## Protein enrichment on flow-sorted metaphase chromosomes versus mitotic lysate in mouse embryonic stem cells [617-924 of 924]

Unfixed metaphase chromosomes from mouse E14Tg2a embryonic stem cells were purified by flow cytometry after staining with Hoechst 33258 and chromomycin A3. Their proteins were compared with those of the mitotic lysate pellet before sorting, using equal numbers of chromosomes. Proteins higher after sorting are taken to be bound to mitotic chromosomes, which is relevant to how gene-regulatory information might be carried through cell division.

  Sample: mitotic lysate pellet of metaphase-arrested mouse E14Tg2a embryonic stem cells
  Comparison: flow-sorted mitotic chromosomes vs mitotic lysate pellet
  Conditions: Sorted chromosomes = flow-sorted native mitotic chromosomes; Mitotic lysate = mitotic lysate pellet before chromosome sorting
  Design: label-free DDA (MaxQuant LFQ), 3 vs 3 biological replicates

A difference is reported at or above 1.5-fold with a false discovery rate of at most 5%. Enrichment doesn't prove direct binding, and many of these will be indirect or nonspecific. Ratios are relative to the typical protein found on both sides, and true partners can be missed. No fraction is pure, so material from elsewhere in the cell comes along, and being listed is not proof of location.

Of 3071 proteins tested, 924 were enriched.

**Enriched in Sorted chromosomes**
Symbol	Protein	Fold change	Same direction in	q
Snip1	Smad nuclear-interacting protein 1	2x	3/3	0.0004
Msh6	DNA mismatch repair protein Msh6	2x	3/3	0.0002
Cir1	Corepressor interacting with RBPJ 1	2x	3/3	0.0006
Eif2s2	Eukaryotic translation initiation factor 2 subunit 2	2x	3/3	0.0002
Nup160	Nuclear pore complex protein Nup160	2x	3/3	0.0007
Psph	Phosphoserine phosphatase	2x	3/3	0.0008
Ywhae	14-3-3 protein epsilon	2x	3/3	0.0001
Cc2d1b	Coiled-coil and C2 domain-containing protein 1B	2x	3/3	0.0003
Mark2	Serine/threonine-protein kinase MARK2	2x	3/3	0.0004
Cdc5l	Cell division cycle 5-like protein	2x	3/3	0.0004
Tma16	Translation machinery-associated protein 16	2x	3/3	0.0009
Bap1	Ubiquitin carboxyl-terminal hydrolase BAP1	2x	3/3	0.0004
Odf2	Outer dense fiber protein 2	2x	3/3	0.002
Zbtb1	Zinc finger and BTB domain-containing protein 1	2x	3/3	0.0004
Pcgf2	Polycomb group RING finger protein 2	2x	3/3	0.0006
Luc7l	Putative RNA-binding protein Luc7-like 1	2x	3/3	0.0004
Foxp1	Forkhead box protein P1	2x	3/3	0.002
Znf451	E3 SUMO-protein ligase ZNF451	2x	3/3	0.002
Ybx1	Y-box-binding protein 1	2x	3/3	0.0001
Foxo1	Forkhead box protein O1	2x	3/3	0.004
Ncl	Nucleolin	2x	3/3	0.0002
Cavin1	Caveolae-associated protein 1	2x	3/3	0.0008
Ccdc14	Coiled-coil domain-containing protein 14	2x	3/3	0.0004
Phf10	PHD finger protein 10	2x	3/3	0.003
Smc6	Structural maintenance of chromosomes protein 6	2x	3/3	0.001
Eme1	Structure-specific endonuclease subunit EME1	2x	3/3	0.001
Rps15a	Small ribosomal subunit protein uS8	2x	3/3	0.0005
Rfc2	Replication factor C subunit 2	2x	3/3	0.0004
Znf219	Zinc finger protein 219	2x	3/3	0.003
Rsrc2	Arginine/serine-rich coiled-coil protein 2	2x	3/3	0.0005
Ppip5k2	Inositol hexakisphosphate and diphosphoinositol-pentakisphosphate kinase 2	2x	3/3	0.002
Wdr55	WD repeat-containing protein 55	2x	3/3	0.0008
Sin3b	Paired amphipathic helix protein Sin3b	1.9x	3/3	0.004
Grk6	G protein-coupled receptor kinase 6	1.9x	3/3	0.0009
Xrcc5	X-ray repair cross-complementing protein 5	1.9x	3/3	0.0003
Actbl2	Beta-actin-like protein 2	1.9x	2/2	0.04
Mlf2	Myeloid leukemia factor 2	1.9x	3/3	0.0008
Cep57	Centrosomal protein of 57 kDa	1.9x	3/3	0.0005
Zfp37	Zinc finger protein 37	1.9x	3/3	0.01
Sap130	Histone deacetylase complex subunit SAP130	1.9x	3/3	0.001
Prdm10	PR domain zinc finger protein 10	1.9x	3/3	0.004
Prpf38b	Pre-mRNA-splicing factor 38B	1.9x	3/3	0.0007
Nom1	Nucleolar MIF4G domain-containing protein 1	1.9x	3/3	0.0007
Glyr1	Cytokine-like nuclear factor N-PAC	1.9x	3/3	0.007
Mlh1	DNA mismatch repair protein Mlh1	1.9x	3/3	0.002
Cwc22	Pre-mRNA-splicing factor CWC22 homolog	1.9x	3/3	0.001
Map7d1	MAP7 domain-containing protein 1	1.9x	3/3	0.001
Men1	Menin	1.9x	3/3	0.004
Ercc4	DNA repair endonuclease XPF	1.9x	3/3	0.003
Gen1	Flap endonuclease GEN homolog 1	1.9x	2/2	0.009
Rps19	Small ribosomal subunit protein eS19	1.9x	3/3	0.0002
Kat6a	Histone acetyltransferase KAT6A	1.9x	3/3	0.006
Gata4	Transcription factor GATA-4	1.9x	2/2	0.008
Ubn1	Ubinuclein-1	1.9x	3/3	0.002
Zwint	Outer kinetochore KNL1 complex subunit ZWINT	1.9x	3/3	0.0007
Tuba1c	Tubulin alpha-1C chain	1.9x	3/3	0.009
Fbxl6	F-box/LRR-repeat protein 6	1.9x	3/3	0.003
Pwp1	Periodic tryptophan protein 1 homolog	1.9x	3/3	0.002
Rps6	Small ribosomal subunit protein eS6	1.9x	3/3	0.0003
Tbp/Tbpl2	TATA-box-binding protein	1.9x	2/2	0.002
Ktn1	Kinectin	1.9x	3/3	0.0004
Ddx24	ATP-dependent RNA helicase DDX24	1.9x	3/3	0.001
Ctsa	Lysosomal protective protein	1.9x	3/3	0.002
Pimreg	Protein PIMREG	1.9x	3/3	0.004
Cep135	Centrosomal protein of 135 kDa	1.9x	3/3	0.002
Prr11	Proline-rich protein 11	1.9x	3/3	0.0005
Cobl	Protein cordon-bleu	1.9x	3/3	0.0009
Tra2b	Transformer-2 protein homolog beta	1.9x	3/3	0.002
Tubgcp2	Gamma-tubulin complex component 2	1.9x	3/3	0.0004
Srrm1	Serine/arginine repetitive matrix protein 1	1.9x	3/3	0.003
Map4k4	Mitogen-activated protein kinase kinase kinase kinase 4	1.9x	3/3	0.001
Exosc8	Exosome complex component RRP43	1.9x	3/3	0.0008
Gnl2	Nucleolar GTP-binding protein 2	1.9x	3/3	0.0007
Ints6	Integrator complex subunit 6	1.9x	3/3	0.001
Zfp42	Zinc finger protein 42	1.9x	3/3	0.003
Tubb6	Tubulin beta-6 chain	1.9x	3/3	0.0008
Rpl3	Large ribosomal subunit protein uL3	1.9x	3/3	0.001
Gtse1	G2 and S phase-expressed protein 1	1.9x	3/3	0.0003
Nkrf	NF-kappa-B-repressing factor	1.9x	3/3	0.01
Prpf40a	Pre-mRNA-processing factor 40 homolog A	1.9x	3/3	0.002
Cep170	Centrosomal protein of 170 kDa	1.9x	3/3	0.0004
Nup107	Nuclear pore complex protein Nup107	1.9x	3/3	0.001
Epb41l4a	Band 4.1-like protein 4A	1.9x	3/3	0.002
Srbd1	S1 RNA-binding domain-containing protein 1	1.9x	3/3	0.0005
Elp1	Elongator complex protein 1	1.9x	3/3	0.0003
Tbc1d31	TBC1 domain family member 31	1.9x	3/3	0.001
Spice1	Spindle and centriole-associated protein 1	1.9x	3/3	0.0007
Zc3hc1	Zinc finger C3HC-type protein 1	1.8x	3/3	0.001
Med19	Mediator of RNA polymerase II transcription subunit 19	1.8x	3/3	0.0008
Klf13	Krueppel-like factor 13	1.8x	3/3	0.001
Hdgfl3	Hepatoma-derived growth factor-related protein 3	1.8x	3/3	0.003
Nhsl3	NHS-like protein 3	1.8x	3/3	0.0008
Nup133	Nuclear pore complex protein Nup133	1.8x	3/3	0.0006
Cep350	Centrosome-associated protein 350	1.8x	3/3	0.002
Tox4	TOX high mobility group box family member 4	1.8x	2/2	0.003
Znf710	Zinc finger protein 710	1.8x	3/3	0.002
Stag2	Cohesin subunit SA-2	1.8x	3/3	0.004
Nlrp4f	NACHT, LRR and PYD domains-containing protein 4F	1.8x	3/3	0.003
Kif1b	Kinesin-like protein KIF1B	1.8x	2/2	0.01
Ddx49	Probable ATP-dependent RNA helicase DDX49	1.8x	3/3	0.003
Abt1	Activator of basal transcription 1	1.8x	3/3	0.01
Trim27	Zinc finger protein RFP	1.8x	3/3	0.0005
Rbm34	RNA-binding protein 34	1.8x	3/3	0.01
Dars1	Aspartate--tRNA ligase, cytoplasmic	1.8x	3/3	0.002
Rbm25	RNA-binding protein 25	1.8x	3/3	0.002
Bud13	BUD13 homolog	1.8x	3/3	0.001
Trim41	E3 ubiquitin-protein ligase TRIM41	1.8x	3/3	0.006
Znf143	Zinc finger protein 143	1.8x	3/3	0.007
Kri1	Protein KRI1 homolog	1.8x	3/3	0.005
Rnf214	RING finger protein 214	1.8x	3/3	0.003
Sart1	U4/U6.U5 tri-snRNP-associated protein 1	1.8x	3/3	0.0008
Csnk1e	Casein kinase I isoform epsilon	1.8x	2/2	0.005
Map1b	Microtubule-associated protein 1B	1.8x	3/3	0.001
Ran	GTP-binding nuclear protein Ran	1.8x	3/3	0.0006
Polg	DNA polymerase subunit gamma-1	1.8x	2/2	0.003
Skp1	S-phase kinase-associated protein 1	1.8x	3/3	0.0005
Kmt5c	Histone-lysine N-methyltransferase KMT5C	1.8x	3/3	0.02
Rps18	Small ribosomal subunit protein uS13	1.8x	3/3	0.0004
Bnc2	Zinc finger protein basonuclin-2	1.8x	3/3	0.0005
Polr1d	DNA-directed RNA polymerases I and III subunit RPAC2	1.8x	3/3	0.002
Poldip3	Polymerase delta-interacting protein 3	1.8x	3/3	0.003
Mus81	Structure-specific endonuclease subunit MUS81	1.8x	2/2	0.002
Nsa2	Ribosome biogenesis protein NSA2 homolog	1.8x	3/3	0.01
Mier3	Mesoderm induction early response protein 3	1.8x	3/3	0.002
Haspin	Serine/threonine-protein kinase haspin	1.8x	3/3	0.009
Timm23	Mitochondrial import inner membrane translocase subunit Tim23	1.8x	3/3	0.005
Gtf3c4	General transcription factor 3C polypeptide 4	1.8x	3/3	0.009
Capn1	Calpain-1 catalytic subunit	1.8x	2/2	0.03
Rps10	Small ribosomal subunit protein eS10	1.8x	3/3	0.0003
Setd2	Histone-lysine N-methyltransferase SETD2	1.8x	3/3	0.004
Camsap3	Calmodulin-regulated spectrin-associated protein 3	1.8x	3/3	0.005
Rcor2	REST corepressor 2	1.8x	3/3	0.0007
Mad1l1	Mitotic spindle assembly checkpoint protein MAD1	1.8x	3/3	0.002
Lbr	Delta(14)-sterol reductase LBR	1.8x	3/3	0.001
Prrc2a	Protein PRRC2A	1.8x	3/3	0.001
Bbx	HMG box transcription factor BBX	1.8x	3/3	0.009
Lmna	Prelamin-A/C	1.8x	3/3	0.002
Smc3	Structural maintenance of chromosomes protein 3	1.8x	3/3	0.0004
Mpp1	55 kDa erythrocyte membrane protein	1.8x	2/2	0.03
Gnl3	Guanine nucleotide-binding protein-like 3	1.8x	3/3	0.002
Htra1	Serine protease HTRA1	1.8x	3/3	0.006
Lamb2	Laminin subunit beta-2	1.8x	3/3	0.0007
Nup85	Nuclear pore complex protein Nup85	1.8x	3/3	0.002
Nid2	Nidogen-2	1.7x	3/3	0.005
Slc35e1	Solute carrier family 35 member E1	1.7x	2/2	0.003
Ctdspl2	CTD small phosphatase-like protein 2	1.7x	3/3	0.02
Polr2l	DNA-directed RNA polymerases I, II, and III subunit RPABC5	1.7x	3/3	0.001
Polr1a	DNA-directed RNA polymerase I subunit RPA1	1.7x	3/3	0.001
Ddx46	Probable ATP-dependent RNA helicase DDX46	1.7x	3/3	0.0005
Nanog	Homeobox protein NANOG	1.7x	3/3	0.002
Thoc5	THO complex subunit 5 homolog	1.7x	3/3	0.002
Mmtag2	Multiple myeloma tumor-associated protein 2 homolog	1.7x	3/3	0.004
Sp1	Transcription factor Sp1	1.7x	3/3	0.0008
Mrpl54	Large ribosomal subunit protein mL54	1.7x	3/3	0.002
Rfc3	Replication factor C subunit 3	1.7x	3/3	0.001
Ints1	Integrator complex subunit 1	1.7x	3/3	0.002
Prpf6	Pre-mRNA-processing factor 6	1.7x	3/3	0.003
Cep120	Centrosomal protein of 120 kDa	1.7x	3/3	0.002
Vps16	Vacuolar protein sorting-associated protein 16 homolog	1.7x	2/2	0.004
Mov10	Putative helicase MOV-10	1.7x	3/3	0.0004
Guk1	Guanylate kinase	1.7x	2/2	0.01
Pcm1	Pericentriolar material 1 protein	1.7x	3/3	0.002
Kdm1a	Lysine-specific histone demethylase 1A	1.7x	3/3	0.0009
Sgpl1	Sphingosine-1-phosphate lyase 1	1.7x	3/3	0.008
Col18a1	Collagen alpha-1(XVIII) chain	1.7x	3/3	0.0007
Cpap	Centrosomal P4.1-associated protein	1.7x	3/3	0.002
Polr1h	DNA-directed RNA polymerase I subunit RPA12	1.7x	3/3	0.008
Leng8	Leukocyte receptor cluster member 8 homolog	1.7x	3/3	0.002
Blm	RecQ-like DNA helicase BLM	1.7x	3/3	0.003
Terf1	Telomeric repeat-binding factor 1	1.7x	3/3	0.008
Ctcf	Transcriptional repressor CTCF	1.7x	3/3	0.006
Gprasp2	G-protein coupled receptor-associated sorting protein 2	1.7x	3/3	0.002
Plrg1	Pleiotropic regulator 1	1.7x	3/3	0.006
Znf423	Zinc finger protein 423	1.7x	3/3	0.01
Emd	Emerin	1.7x	3/3	0.001
Ppp2r5c	Serine/threonine-protein phosphatase 2A 56 kDa regulatory subunit gamma isoform	1.7x	3/3	0.002
Alms1	Centrosome-associated protein ALMS1	1.7x	3/3	0.003
Chtop	Chromatin target of PRMT1 protein	1.7x	3/3	0.01
Utp14b	U3 small nucleolar RNA-associated protein 14 homolog B	1.7x	3/3	0.004
Rpl18a	Large ribosomal subunit protein eL20	1.7x	3/3	0.002
Kif18a	Kinesin-like protein KIF18A	1.7x	3/3	0.003
Exosc10	Exosome complex component 10	1.7x	3/3	0.002
Rpl26	Large ribosomal subunit protein uL24	1.7x	3/3	0.002
Bard1	BRCA1-associated RING domain protein 1	1.7x	2/2	0.009
Micos13	MICOS complex subunit MIC13	1.7x	3/3	0.008
Znf48	Zinc finger protein 48	1.7x	3/3	0.008
Rpl13a	Large ribosomal subunit protein uL13	1.7x	3/3	0.002
Ttc3	E3 ubiquitin-protein ligase TTC3	1.7x	2/2	0.006
Znf106	Zinc finger protein 106	1.7x	3/3	0.006
Dus1l	tRNA-dihydrouridine(16/17) synthase [NAD(P)(+)]-like	1.6x	2/2	0.02
Yeats2	YEATS domain-containing protein 2	1.6x	3/3	0.005
Ndufa4	Cytochrome c oxidase subunit NDUFA4	1.6x	3/3	0.002
Slc25a10	Mitochondrial dicarboxylate carrier	1.6x	3/3	0.02
Timeless	Protein timeless homolog	1.6x	3/3	0.002
Inip	SOSS complex subunit C	1.6x	2/2	0.02
Rps16	Small ribosomal subunit protein uS9	1.6x	3/3	0.0009
Zc2hc1a	Zinc finger C2HC domain-containing protein 1A	1.6x	3/3	0.03
Aspm	Abnormal spindle-like microcephaly-associated protein homolog	1.6x	3/3	0.003
Slc25a1	Tricarboxylate transport protein, mitochondrial	1.6x	3/3	0.004
Dhx29	ATP-dependent RNA helicase DHX29	1.6x	3/3	0.003
Tead1/Tead3	Transcriptional enhancer factor TEF-1	1.6x	2/2	0.008
Maco1	Macoilin	1.6x	3/3	0.003
Nkap	NF-kappa-B-activating protein	1.6x	2/2	0.005
Ints14	Integrator complex subunit 14	1.6x	3/3	0.006
Snrpg	Small nuclear ribonucleoprotein G	1.6x	3/3	0.003
Bcap29	B-cell receptor-associated protein 29	1.6x	3/3	0.01
Slx4ip	Protein SLX4IP	1.6x	3/3	0.006
Top3a	DNA topoisomerase 3-alpha	1.6x	3/3	0.009
Marchf7	E3 ubiquitin-protein ligase MARCHF7	1.6x	2/2	0.02
Rps4x	Small ribosomal subunit protein eS4	1.6x	3/3	0.002
Nid1	Nidogen-1	1.6x	3/3	0.007
Cep131	Centrosomal protein of 131 kDa	1.6x	3/3	0.002
Rps11	Small ribosomal subunit protein uS17	1.6x	3/3	0.004
Zbtb43	Zinc finger and BTB domain-containing protein 43	1.6x	3/3	0.003
Smg6	Telomerase-binding protein EST1A	1.6x	3/3	0.003
Lemd2	LEM domain-containing protein 2	1.6x	3/3	0.002
Exosc6	Exosome complex component MTR3	1.6x	3/3	0.006
Mtpap	Poly(A) RNA polymerase, mitochondrial	1.6x	3/3	0.008
Reps1	RalBP1-associated Eps domain-containing protein 1	1.6x	2/2	0.008
N4bp2l2	NEDD4-binding protein 2-like 2	1.6x	3/3	0.008
Mphosph6	M-phase phosphoprotein 6	1.6x	3/3	0.01
Smtn	Smoothelin	1.6x	3/3	0.007
Polr1b	DNA-directed RNA polymerase I subunit RPA2	1.6x	3/3	0.004
Cdipt	CDP-diacylglycerol--inositol 3-phosphatidyltransferase	1.6x	3/3	0.01
Rpl13	Large ribosomal subunit protein eL13	1.6x	3/3	0.006
Polr2c	DNA-directed RNA polymerase II subunit RPB3	1.6x	3/3	0.002
Akap8l	A-kinase anchor protein 8-like	1.6x	3/3	0.004
Esyt2	Extended synaptotagmin-2	1.6x	3/3	0.01
Taok2	Serine/threonine-protein kinase TAO2	1.6x	3/3	0.004
Rpl24	Large ribosomal subunit protein eL24	1.6x	3/3	0.004
Rnf41	E3 ubiquitin-protein ligase NRDP1	1.6x	2/2	0.02
Wdr5	WD repeat-containing protein 5	1.6x	3/3	0.009
Rpl21	Large ribosomal subunit protein eL21	1.6x	3/3	0.007
Pgam5	Serine/threonine-protein phosphatase PGAM5, mitochondrial	1.6x	3/3	0.008
Sacs	Sacsin	1.6x	2/2	0.04
Smc5	Structural maintenance of chromosomes protein 5	1.6x	3/3	0.003
Zc3h11a	Zinc finger CCCH domain-containing protein 11A	1.6x	3/3	0.004
Akap9	A-kinase anchor protein 9	1.6x	3/3	0.003
Nmnat1	Nicotinamide/nicotinic acid mononucleotide adenylyltransferase 1	1.6x	3/3	0.02
Rpusd4	Pseudouridylate synthase RPUSD4, mitochondrial	1.6x	3/3	0.006
Rpl32	Large ribosomal subunit protein eL32	1.6x	3/3	0.007
Dbt	Lipoamide acyltransferase component of branched-chain alpha-keto acid dehydrogenase complex, mitochondrial	1.6x	3/3	0.01
Nacc1	Nucleus accumbens-associated protein 1	1.6x	3/3	0.006
Rpl7a	Large ribosomal subunit protein eL8	1.6x	3/3	0.004
Trim33	E3 ubiquitin-protein ligase TRIM33	1.6x	3/3	0.006
Taf6l	TAF6-like RNA polymerase II p300/CBP-associated factor-associated factor 65 kDa subunit 6L	1.6x	3/3	0.006
Ccdc61	Centrosomal protein CCDC61	1.6x	3/3	0.004
Cdc27	Cell division cycle protein 27 homolog	1.6x	3/3	0.02
Tada3	Transcriptional adapter 3	1.6x	3/3	0.004
Rpl15	Large ribosomal subunit protein eL15	1.6x	3/3	0.02
Mrpl11	Large ribosomal subunit protein uL11m	1.6x	3/3	0.01
Rpl8	Large ribosomal subunit protein uL2	1.6x	3/3	0.03
Afg2a	ATPase family gene 2 protein homolog A	1.6x	3/3	0.002
Polr3b	DNA-directed RNA polymerase III subunit RPC2	1.6x	3/3	0.007
Nop53	Ribosome biogenesis protein NOP53	1.6x	3/3	0.008
Hnrnpc	Heterogeneous nuclear ribonucleoproteins C1/C2	1.6x	3/3	0.02
Ercc3	General transcription and DNA repair factor IIH helicase/translocase subunit XPB	1.6x	2/2	0.02
Med1	Mediator of RNA polymerase II transcription subunit 1	1.6x	3/3	0.003
Dvl2	Segment polarity protein dishevelled homolog DVL-2	1.6x	3/3	0.005
Nsmce3	Non-structural maintenance of chromosomes element 3 homolog	1.6x	3/3	0.003
Znf516	Zinc finger protein 516	1.5x	3/3	0.003
Sf3b5	Splicing factor 3B subunit 5	1.5x	3/3	0.005
Mrto4	mRNA turnover protein 4 homolog	1.5x	3/3	0.02
Fn1	Fibronectin	1.5x	3/3	0.002
Rpl7	Large ribosomal subunit protein uL30	1.5x	3/3	0.007
Cep78	Centrosomal protein of 78 kDa	1.5x	2/2	0.02
Sfmbt2	Scm-like with four MBT domains protein 2	1.5x	3/3	0.03
Rps2	Small ribosomal subunit protein uS5	1.5x	3/3	0.004
Bub1	Mitotic checkpoint serine/threonine-protein kinase BUB1	1.5x	3/3	0.005
Traf7	E3 ubiquitin-protein ligase TRAF7	1.5x	3/3	0.007
Sap30bp	SAP30-binding protein	1.5x	3/3	0.01
Lsg1	Large subunit GTPase 1 homolog	1.5x	3/3	0.008
Cwf19l2	CWF19-like protein 2	1.5x	3/3	0.005
Dimt1	Dimethyladenosine transferase	1.5x	3/3	0.02
Ppp6r1	Serine/threonine-protein phosphatase 6 regulatory subunit 1	1.5x	3/3	0.01
Ythdc2	3'-5' RNA helicase YTHDC2	1.5x	3/3	0.008
Raly	RNA-binding protein Raly	1.5x	3/3	0.01
Srrm2	Serine/arginine repetitive matrix protein 2	1.5x	3/3	0.009
Rbm19	Probable RNA-binding protein 19	1.5x	3/3	0.01
Cep44	Centrosomal protein of 44 kDa	1.5x	3/3	0.01
Casc3	Protein CASC3	1.5x	3/3	0.02
Taf5l	TAF5-like RNA polymerase II p300/CBP-associated factor-associated factor 65 kDa subunit 5L	1.5x	2/2	0.02
Dhcr24	Delta(24)-sterol reductase	1.5x	3/3	0.01
Snrpd1	Small nuclear ribonucleoprotein Sm D1	1.5x	2/2	0.02
Ubp1	Upstream-binding protein 1	1.5x	3/3	0.01
Polr1c	DNA-directed RNA polymerases I and III subunit RPAC1	1.5x	3/3	0.005
Rbis	Ribosomal biogenesis factor	1.5x	3/3	0.01
Rpl5	Large ribosomal subunit protein uL18	1.5x	3/3	0.01
Purb	Transcriptional regulator protein Pur-beta	1.5x	3/3	0.01
Ddx21	Nucleolar RNA helicase 2	1.5x	3/3	0.008
Zc3h18	Zinc finger CCCH domain-containing protein 18	1.5x	3/3	0.01
Rcn2	Reticulocalbin-2	1.5x	3/3	0.005
Rpl35a	Large ribosomal subunit protein eL33	1.5x	3/3	0.02
Lama1	Laminin subunit alpha-1	1.5x	3/3	0.05
Csnk2b	Casein kinase II subunit beta	1.5x	3/3	0.01
U2surp	U2 snRNP-associated SURP motif-containing protein	1.5x	3/3	0.006
Pds5a	Sister chromatid cohesion protein PDS5 homolog A	1.5x	3/3	0.005
Thrap3	Thyroid hormone receptor-associated protein 3	1.5x	3/3	0.04
Map7	Ensconsin	1.5x	3/3	0.02
Esco2	N-acetyltransferase ESCO2	1.5x	3/3	0.01
Fam83d	Protein FAM83D	1.5x	3/3	0.01
Slc25a5	ADP/ATP translocase 2	1.5x	3/3	0.003
Rbmxl1/Rbmx	RNA binding motif protein, X-linked-like-1	1.5x	3/3	0.01
Uchl5	Ubiquitin carboxyl-terminal hydrolase isozyme L5	1.5x	3/3	0.007
Rmi1	RecQ-mediated genome instability protein 1	1.5x	2/2	0.04
Znf281	Zinc finger protein 281	1.5x	3/3	0.005
Chmp7	Charged multivesicular body protein 7	1.5x	3/3	0.01
Rpl17	Large ribosomal subunit protein uL22	1.5x	3/3	0.007